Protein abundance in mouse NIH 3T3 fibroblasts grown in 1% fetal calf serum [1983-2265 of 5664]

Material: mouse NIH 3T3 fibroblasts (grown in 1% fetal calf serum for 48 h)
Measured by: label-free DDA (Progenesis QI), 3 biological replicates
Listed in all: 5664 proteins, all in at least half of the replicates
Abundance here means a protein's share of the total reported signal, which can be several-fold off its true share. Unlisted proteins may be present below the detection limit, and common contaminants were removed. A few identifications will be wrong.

| Rank | Gene name | Description | Share (ppm) |
| --- | --- | --- | --- |
| 1983 | Surf6 | Surfeit locus protein 6 | 31 |
| 1984 | Sh3bp1 | SH3 domain-binding protein 1 | 31 |
| 1985 | Tsg101 | Tumor susceptibility gene 101 protein | 31 |
| 1986 | Aip | AH receptor-interacting protein | 31 |
| 1987 | Pold1 | DNA polymerase delta catalytic subunit | 31 |
| 1988 | Tma7 | Translation machinery-associated protein 7 | 31 |
| 1989 | Sec23b | Protein transport protein Sec23B | 31 |
| 1990 | Prrc2b | Protein PRRC2B | 31 |
| 1991 | Nid1 | Nidogen-1 | 31 |
| 1992 | Mlec | Malectin | 31 |
| 1993 | Fnbp1 | Formin-binding protein 1 | 31 |
| 1994 | Bcr | Breakpoint cluster region protein | 31 |
| 1995 | Ppp1cb | Serine/threonine-protein phosphatase PP1-beta catalytic subunit | 31 |
| 1996 | Hibadh | 3-hydroxyisobutyrate dehydrogenase, mitochondrial | 31 |
| 1997 | Nxf1 | Nuclear RNA export factor 1 | 31 |
| 1998 | Mphosph10 | U3 small nucleolar ribonucleoprotein protein MPP10 | 31 |
| 1999 | Bysl | Bystin | 31 |
| 2000 | Faf2 | FAS-associated factor 2 | 31 |
| 2001 | Scrib | Protein scribble homolog | 31 |
| 2002 | Gorasp2 | Golgi reassembly-stacking protein 2 | 31 |
| 2003 | Ctnnb1 | Catenin beta-1 | 31 |
| 2004 | Sec22b | Vesicle-trafficking protein SEC22b | 31 |
| 2005 | Tomm40 | Mitochondrial import receptor subunit TOM40 homolog | 31 |
| 2006 | Ankfy1 | Rabankyrin-5 | 30 |
| 2007 | Vps35 | Vacuolar protein sorting-associated protein 35 | 30 |
| 2008 | Mpp1 | 55 kDa erythrocyte membrane protein | 30 |
| 2009 | Xpo5 | Exportin-5 | 30 |
| 2010 | Hccs | Holocytochrome c-type synthase | 30 |
| 2011 | Map3k7 | Mitogen-activated protein kinase kinase kinase 7 | 30 |
| 2012 | Acads | Short-chain specific acyl-CoA dehydrogenase, mitochondrial | 30 |
| 2013 | Chmp5 | Charged multivesicular body protein 5 | 30 |
| 2014 | Eif4ebp1 | Eukaryotic translation initiation factor 4E-binding protein 1 | 30 |
| 2015 | Srm | Spermidine synthase | 30 |
| 2016 | Lsm14a | Protein LSM14 homolog A | 30 |
| 2017 | Rbm33 | RNA-binding protein 33 | 30 |
| 2018 | Gtf2f2 | General transcription factor IIF subunit 2 | 30 |
| 2019 | Rsu1 | Ras suppressor protein 1 | 30 |
| 2020 | Sh3d19 | SH3 domain-containing protein 19 | 30 |
| 2021 | Sypl1 | Synaptophysin-like protein 1 | 30 |
| 2022 | Gas7 | Growth arrest-specific protein 7 | 30 |
| 2023 | Kif5a | Kinesin heavy chain isoform 5A | 30 |
| 2024 | Por | NADPH--cytochrome P450 reductase | 30 |
| 2025 | Strn3 | Striatin-3 | 30 |
| 2026 | Dnah12 | Dynein axonemal heavy chain 12 | 30 |
| 2027 | Prkca | Protein kinase C alpha type | 30 |
| 2028 | Scamp1 | Secretory carrier-associated membrane protein 1 | 30 |
| 2029 | Eif3e | Eukaryotic translation initiation factor 3 subunit E | 30 |
| 2030 | Golga3 | Golgin subfamily A member 3 | 30 |
| 2031 | Rab3gap2 | Rab3 GTPase-activating protein non-catalytic subunit | 30 |
| 2032 | Usp8 | Ubiquitin carboxyl-terminal hydrolase 8 | 30 |
| 2033 | Tmx3 | Protein disulfide-isomerase TMX3 | 30 |
| 2034 | Casp3 | Caspase-3 | 30 |
| 2035 | Rpf2 | Ribosome production factor 2 homolog | 30 |
| 2036 | Ppp1r13b | Apoptosis-stimulating of p53 protein 1 | 30 |
| 2037 | Nop10 | H/ACA ribonucleoprotein complex subunit 3 | 30 |
| 2038 | Dennd4c | DENN domain-containing protein 4C | 30 |
| 2039 | Strn | Striatin | 30 |
| 2040 | Abcd3 | ATP-binding cassette sub-family D member 3 | 30 |
| 2041 | Stoml2 | Stomatin-like protein 2, mitochondrial | 30 |
| 2042 | Casp8 | Caspase-8 | 30 |
| 2043 | Ube2k | Ubiquitin-conjugating enzyme E2 K | 30 |
| 2044 | Celf2 | CUGBP Elav-like family member 2 | 30 |
| 2045 | Zc3h15 | Zinc finger CCCH domain-containing protein 15 | 29 |
| 2046 | Ep400 | E1A-binding protein p400 | 29 |
| 2047 | Rbfox2 | RNA binding protein fox-1 homolog 2 | 29 |
| 2048 | Zc3h14 | Zinc finger CCCH domain-containing protein 14 | 29 |
| 2049 | Atp9b | Probable phospholipid-transporting ATPase IIB | 29 |
| 2050 | Sparc | SPARC | 29 |
| 2051 | Znrd2 | Protein ZNRD2 | 29 |
| 2052 | Add2 | Beta-adducin | 29 |
| 2053 | Ctnna2 | Catenin alpha-2 | 29 |
| 2054 | Krit1 | Krev interaction trapped protein 1 | 29 |
| 2055 | Cdk18 | Cyclin-dependent kinase 18 | 29 |
| 2056 | Snx1 | Sorting nexin-1 | 29 |
| 2057 | Itga5 | Integrin alpha-5 | 29 |
| 2058 | Chd1 | Chromodomain-helicase-DNA-binding protein 1 | 29 |
| 2059 | Adgrl2 | Adhesion G protein-coupled receptor L2 | 29 |
| 2060 | Trmt1l | tRNA (guanine(27)-N(2))-dimethyltransferase | 29 |
| 2061 | Acot5 | Acyl-coenzyme A thioesterase 5 | 29 |
| 2062 | Mtor | Serine/threonine-protein kinase mTOR | 29 |
| 2063 | Sass6 | Spindle assembly abnormal protein 6 homolog | 29 |
| 2064 | Abraxas2 | BRISC complex subunit Abraxas 2 | 29 |
| 2065 | Acp1 | Low molecular weight phosphotyrosine protein phosphatase | 29 |
| 2066 | Map2k4 | Dual specificity mitogen-activated protein kinase kinase 4 | 29 |
| 2067 | Pak4 | Serine/threonine-protein kinase PAK 4 | 29 |
| 2068 | Apool | MICOS complex subunit Mic27 | 29 |
| 2069 | Wnk2 | Serine/threonine-protein kinase WNK2 | 29 |
| 2070 | Dock11 | Dedicator of cytokinesis protein 11 | 29 |
| 2071 | Pbrm1 | Protein polybromo-1 | 29 |
| 2072 | Znf746 | Zinc finger protein 746 | 29 |
| 2073 | Sun1 | SUN domain-containing protein 1 | 29 |
| 2074 | Rfx5 | DNA-binding protein Rfx5 | 29 |
| 2075 | Eif2b4 | Translation initiation factor eIF2B subunit delta | 29 |
| 2076 | Myc | Myc proto-oncogene protein | 29 |
| 2077 | Aldh9a1 | 4-trimethylaminobutyraldehyde dehydrogenase | 29 |
| 2078 | Klc4 | Kinesin light chain 4 | 29 |
| 2079 | Lamtor5 | Ragulator complex protein LAMTOR5 | 29 |
| 2080 | Pls1 | Plastin-1 | 28 |
| 2081 | Dhx8 | ATP-dependent RNA helicase DHX8 | 28 |
| 2082 | Gpd2 | Glycerol-3-phosphate dehydrogenase, mitochondrial | 28 |
| 2083 | Phactr3 | Phosphatase and actin regulator 3 | 28 |
| 2084 | Ston1 | Stonin-1 | 28 |
| 2085 | Ensa | Alpha-endosulfine | 28 |
| 2086 | Llgl1 | Lethal(2) giant larvae protein homolog 1 | 28 |
| 2087 | Mta1 | Metastasis-associated protein MTA1 | 28 |
| 2088 | Ivd | Isovaleryl-CoA dehydrogenase, mitochondrial | 28 |
| 2089 | Arid1a | AT-rich interactive domain-containing protein 1A | 28 |
| 2090 | Col11a2 | Collagen alpha-2(XI) chain | 28 |
| 2091 | Ube4b | Ubiquitin conjugation factor E4 B | 28 |
| 2092 | Ndc1 | Nucleoporin NDC1 | 28 |
| 2093 | Acadvl | Very long-chain specific acyl-CoA dehydrogenase, mitochondrial | 28 |
| 2094 | Thumpd1 | THUMP domain-containing protein 1 | 28 |
| 2095 | Cherp | Calcium homeostasis endoplasmic reticulum protein | 28 |
| 2096 | Psmd14 | 26S proteasome non-ATPase regulatory subunit 14 | 28 |
| 2097 | Xpo1 | Exportin-1 | 28 |
| 2098 | Srpra | Signal recognition particle receptor subunit alpha | 28 |
| 2099 | Qki | KH domain-containing RNA-binding protein QKI | 28 |
| 2100 | Gyg1 | Glycogenin-1 | 28 |
| 2101 | Aup1 | Lipid droplet-regulating VLDL assembly factor AUP1 | 28 |
| 2102 | Memo1 | Protein MEMO1 | 28 |
| 2103 | Nfix | Nuclear factor 1 X-type | 28 |
| 2104 | Idi1 | Isopentenyl-diphosphate Delta-isomerase 1 | 28 |
| 2105 | Chd2 | Chromodomain-helicase-DNA-binding protein 2 | 28 |
| 2106 | Polr2m | DNA-directed RNA polymerase II subunit GRINL1A | 28 |
| 2107 | Wdr33 | pre-mRNA 3' end processing protein WDR33 | 28 |
| 2108 | Nedd4l | E3 ubiquitin-protein ligase NEDD4-like | 28 |
| 2109 | Dysf | Dysferlin | 28 |
| 2110 | Ncor1 | Nuclear receptor corepressor 1 | 28 |
| 2111 | Rbm22 | Pre-mRNA-splicing factor RBM22 | 28 |
| 2112 | Mrpl19 | Large ribosomal subunit protein bL19m | 28 |
| 2113 | Faf1 | FAS-associated factor 1 | 28 |
| 2114 | Reck | Reversion-inducing cysteine-rich protein with Kazal motifs | 28 |
| 2115 | Limd2 | LIM domain-containing protein 2 | 28 |
| 2116 | Lag3 | Lymphocyte activation gene 3 protein | 28 |
| 2117 | Nemf | Ribosome quality control complex subunit NEMF | 28 |
| 2118 | Zdhhc5 | Palmitoyltransferase ZDHHC5 | 28 |
| 2119 | Tmem9 | Proton-transporting V-type ATPase complex assembly regulator TMEM9 | 28 |
| 2120 | Chaf1a | Chromatin assembly factor 1 subunit A | 28 |
| 2121 | Ilk | Scaffold protein ILK | 28 |
| 2122 | Polr1a | DNA-directed RNA polymerase I subunit RPA1 | 28 |
| 2123 | Strbp | Spermatid perinuclear RNA-binding protein | 27 |
| 2124 | Sdf2 | Stromal cell-derived factor 2 | 27 |
| 2125 | Fkbp15 | FK506-binding protein 15 | 27 |
| 2126 | Sec63 | Translocation protein SEC63 homolog | 27 |
| 2127 | Ctcf | Transcriptional repressor CTCF | 27 |
| 2128 | Atxn10 | Ataxin-10 | 27 |
| 2129 | Dnajc3 | DnaJ homolog subfamily C member 3 | 27 |
| 2130 | Tnpo1 | Transportin-1 | 27 |
| 2131 | Timm44 | Mitochondrial import inner membrane translocase subunit TIM44 | 27 |
| 2132 | Etfdh | Electron transfer flavoprotein-ubiquinone oxidoreductase, mitochondrial | 27 |
| 2133 | Mgp | Matrix Gla protein | 27 |
| 2134 | Zc2hc1a | Zinc finger C2HC domain-containing protein 1A | 27 |
| 2135 | Shprh | E3 ubiquitin-protein ligase SHPRH | 27 |
| 2136 | Etf1 | Eukaryotic peptide chain release factor subunit 1 | 27 |
| 2137 | Nans | N-acetylneuraminate-9-phosphate synthase | 27 |
| 2138 | Naa15 | N-alpha-acetyltransferase 15, NatA auxiliary subunit | 27 |
| 2139 | Eif3l | Eukaryotic translation initiation factor 3 subunit L | 27 |
| 2140 | Slc39a7 | Zinc transporter SLC39A7 | 27 |
| 2141 | Psmd6 | 26S proteasome non-ATPase regulatory subunit 6 | 27 |
| 2142 | Zfp37 | Zinc finger protein 37 | 27 |
| 2143 | Gnl1 | Guanine nucleotide-binding protein-like 1 | 27 |
| 2144 | Tbca | Tubulin-specific chaperone A | 27 |
| 2145 | Rubcn | Run domain Beclin-1-interacting and cysteine-rich domain-containing protein | 27 |
| 2146 | Utp18 | U3 small nucleolar RNA-associated protein 18 homolog | 27 |
| 2147 | Relch | RAB11-binding protein RELCH | 27 |
| 2148 | Fgf2 | Fibroblast growth factor 2 | 27 |
| 2149 | Arfgef1 | Brefeldin A-inhibited guanine nucleotide-exchange protein 1 | 27 |
| 2150 | Psmb2 | Proteasome subunit beta type-2 | 27 |
| 2151 | Pex3 | Peroxisomal biogenesis factor 3 | 27 |
| 2152 | Zfand2b | AN1-type zinc finger protein 2B | 27 |
| 2153 | Stat3 | Signal transducer and activator of transcription 3 | 27 |
| 2154 | Plcg1 | 1-phosphatidylinositol 4,5-bisphosphate phosphodiesterase gamma-1 | 27 |
| 2155 | Map4k4 | Mitogen-activated protein kinase kinase kinase kinase 4 | 27 |
| 2156 | Smarcd1 | SWI/SNF-related matrix-associated actin-dependent regulator of chromatin subfamily D member 1 | 27 |
| 2157 | Lin7c | Protein lin-7 homolog C | 27 |
| 2158 | Gaa | Lysosomal alpha-glucosidase | 27 |
| 2159 | Dhx33 | ATP-dependent RNA helicase DHX33 | 27 |
| 2160 | Spats2 | Spermatogenesis-associated serine-rich protein 2 | 27 |
| 2161 | Mtatp8 | ATP synthase F(0) complex subunit 8 | 27 |
| 2162 | Ddx41 | Probable ATP-dependent RNA helicase DDX41 | 27 |
| 2163 | Armc6 | Armadillo repeat-containing protein 6 | 27 |
| 2164 | Hsd17b10 | 3-hydroxyacyl-CoA dehydrogenase type-2 | 26 |
| 2165 | Notch2 | Neurogenic locus notch homolog protein 2 | 26 |
| 2166 | Dus3l | tRNA-dihydrouridine(47) synthase [NAD(P)(+)]-like | 26 |
| 2167 | Mecp2 | Methyl-CpG-binding protein 2 | 26 |
| 2168 | Pnpt1 | Polyribonucleotide nucleotidyltransferase 1, mitochondrial | 26 |
| 2169 | Irf2bpl | Probable E3 ubiquitin-protein ligase IRF2BPL | 26 |
| 2170 | Osbp | Oxysterol-binding protein 1 | 26 |
| 2171 | Arhgef33 | Rho guanine nucleotide exchange factor 33 | 26 |
| 2172 | Naa10 | N-alpha-acetyltransferase 10 | 26 |
| 2173 | Cluh | Clustered mitochondria protein homolog | 26 |
| 2174 | Alkbh7 | Alpha-ketoglutarate-dependent dioxygenase alkB homolog 7, mitochondrial | 26 |
| 2175 | Galk1 | Galactokinase | 26 |
| 2176 | Erp29 | Endoplasmic reticulum resident protein 29 | 26 |
| 2177 | Dicer1 | Endoribonuclease Dicer | 26 |
| 2178 | Setd5 | Histone-lysine N-methyltransferase SETD5 | 26 |
| 2179 | Wdr46 | WD repeat-containing protein 46 | 26 |
| 2180 | Tax1bp3 | Tax1-binding protein 3 | 26 |
| 2181 | Naxd | ATP-dependent (S)-NAD(P)H-hydrate dehydratase | 26 |
| 2182 | Tmf1 | TATA element modulatory factor | 26 |
| 2183 | Nup62 | Nuclear pore glycoprotein p62 | 26 |
| 2184 | Top3a | DNA topoisomerase 3-alpha | 26 |
| 2185 | Agfg1 | Arf-GAP domain and FG repeat-containing protein 1 | 26 |
| 2186 | Arhgef18 | Rho guanine nucleotide exchange factor 18 | 26 |
| 2187 | Fermt2 | Fermitin family homolog 2 | 26 |
| 2188 | Znf22 | Zinc finger protein 22 | 26 |
| 2189 | Bltp3b | Bridge-like lipid transfer protein family member 3B | 26 |
| 2190 | Psmb5 | Proteasome subunit beta type-5 | 26 |
| 2191 | Fah | Fumarylacetoacetase | 26 |
| 2192 | Champ1 | Chromosome alignment-maintaining phosphoprotein 1 | 26 |
| 2193 | Aldh6a1 | Methylmalonate-semialdehyde/malonate-semialdehyde dehydrogenase [acylating], mitochondrial | 26 |
| 2194 | Cops4 | COP9 signalosome complex subunit 4 | 26 |
| 2195 | Spta1 | Spectrin alpha chain, erythrocytic 1 | 26 |
| 2196 | Plcb3 | 1-phosphatidylinositol 4,5-bisphosphate phosphodiesterase beta-3 | 26 |
| 2197 | Ctdp1 | RNA polymerase II subunit A C-terminal domain phosphatase | 26 |
| 2198 | Atp13a1 | Endoplasmic reticulum transmembrane helix translocase | 26 |
| 2199 | Tmc5 | Transmembrane channel-like protein 5 | 26 |
| 2200 | Arhgap23 | Rho GTPase-activating protein 23 | 26 |
| 2201 | Dnajb4 | DnaJ homolog subfamily B member 4 | 26 |
| 2202 | Ppm1b | Protein phosphatase 1B | 26 |
| 2203 | Ndufv1 | NADH dehydrogenase [ubiquinone] flavoprotein 1, mitochondrial | 26 |
| 2204 | Tmx1 | Thioredoxin-related transmembrane protein 1 | 26 |
| 2205 | Cc2d1a | Coiled-coil and C2 domain-containing protein 1A | 26 |
| 2206 | Wdr91 | WD repeat-containing protein 91 | 26 |
| 2207 | Otof | Otoferlin | 26 |
| 2208 | Eif4enif1 | Eukaryotic translation initiation factor 4E transporter | 26 |
| 2209 | Pycr2 | Pyrroline-5-carboxylate reductase 2 | 26 |
| 2210 | Nat10 | RNA cytidine acetyltransferase | 26 |
| 2211 | Ddx20 | Probable ATP-dependent RNA helicase DDX20 | 25 |
| 2212 | Sh3gl2 | Endophilin-A1 | 25 |
| 2213 | Ppil1 | Peptidyl-prolyl cis-trans isomerase-like 1 | 25 |
| 2214 | Ptgs2 | Prostaglandin G/H synthase 2 | 25 |
| 2215 | Nampt | Nicotinamide phosphoribosyltransferase | 25 |
| 2216 | Rprd2 | Regulation of nuclear pre-mRNA domain-containing protein 2 | 25 |
| 2217 | Zscan4c | Zinc finger and SCAN domain containing protein 4C | 25 |
| 2218 | Atl3 | Atlastin-3 | 25 |
| 2219 | Prkacb | cAMP-dependent protein kinase catalytic subunit beta | 25 |
| 2220 | Gnai3 | Guanine nucleotide-binding protein G(i) subunit alpha-3 | 25 |
| 2221 | Tns3 | Tensin-3 | 25 |
| 2222 | Pgam5 | Serine/threonine-protein phosphatase PGAM5, mitochondrial | 25 |
| 2223 | Wapl | Wings apart-like protein homolog | 25 |
| 2224 | Aga | N(4)-(beta-N-acetylglucosaminyl)-L-asparaginase | 25 |
| 2225 | Fbh1 | F-box DNA helicase 1 | 25 |
| 2226 | Serpinb6 | Serpin B6 | 25 |
| 2227 | Itpa | Inosine triphosphate pyrophosphatase | 25 |
| 2228 | Rab18 | Ras-related protein Rab-18 | 25 |
| 2229 | Q6PIU9 | Uncharacterized protein FLJ45252 homolog | 25 |
| 2230 | Naa50 | N-alpha-acetyltransferase 50 | 25 |
| 2231 | Ehmt1 | Histone-lysine N-methyltransferase EHMT1 | 25 |
| 2232 | Ddost | Dolichyl-diphosphooligosaccharide--protein glycosyltransferase 48 kDa subunit | 25 |
| 2233 | Ccar2 | Cell cycle and apoptosis regulator protein 2 | 25 |
| 2234 | Ppp1r8 | Nuclear inhibitor of protein phosphatase 1 | 25 |
| 2235 | Iars2 | Isoleucine--tRNA ligase, mitochondrial | 25 |
| 2236 | Abl2 | Tyrosine-protein kinase ABL2 | 25 |
| 2237 | Ubr5 | E3 ubiquitin-protein ligase UBR5 | 25 |
| 2238 | Sumf2 | Inactive C-alpha-formylglycine-generating enzyme 2 | 25 |
| 2239 | Ckap2 | Cytoskeleton-associated protein 2 | 25 |
| 2240 | Gng2 | Guanine nucleotide-binding protein G(I)/G(S)/G(O) subunit gamma-2 | 25 |
| 2241 | Orc1 | Origin recognition complex subunit 1 | 25 |
| 2242 | Grb2 | Growth factor receptor-bound protein 2 | 25 |
| 2243 | Ago3 | Protein argonaute-3 | 25 |
| 2244 | Tnni2 | Troponin I, fast skeletal muscle | 25 |
| 2245 | Otud7b | OTU domain-containing protein 7B | 25 |
| 2246 | Psmd12 | 26S proteasome non-ATPase regulatory subunit 12 | 25 |
| 2247 | Rtn3 | Reticulon-3 | 24 |
| 2248 | Gltp | Glycolipid transfer protein | 24 |
| 2249 | Sorbs3 | Vinexin | 24 |
| 2250 | Snx30 | Sorting nexin-30 | 24 |
| 2251 | Ccdc186 | Coiled-coil domain-containing protein 186 | 24 |
| 2252 | Arnt | Aryl hydrocarbon receptor nuclear translocator | 24 |
| 2253 | Colec12 | Collectin-12 | 24 |
| 2254 | Tfip11 | Tuftelin-interacting protein 11 | 24 |
| 2255 | Pde6c | Cone cGMP-specific 3',5'-cyclic phosphodiesterase subunit alpha' | 24 |
| 2256 | Cpne1 | Copine-1 | 24 |
| 2257 | Sgpp1 | Sphingosine-1-phosphate phosphatase 1 | 24 |
| 2258 | Pds5a | Sister chromatid cohesion protein PDS5 homolog A | 24 |
| 2259 | Ccdc6 | Coiled-coil domain-containing protein 6 | 24 |
| 2260 | Rbm17 | Splicing factor 45 | 24 |
| 2261 | Tceal8 | Transcription elongation factor A protein-like 8 | 24 |
| 2262 | Obsl1 | Obscurin-like protein 1 | 24 |
| 2263 | Septin5 | Septin-5 | 24 |
| 2264 | Sbf1 | Myotubularin-related protein 5 | 24 |
| 2265 | Exosc10 | Exosome complex component 10 | 24 |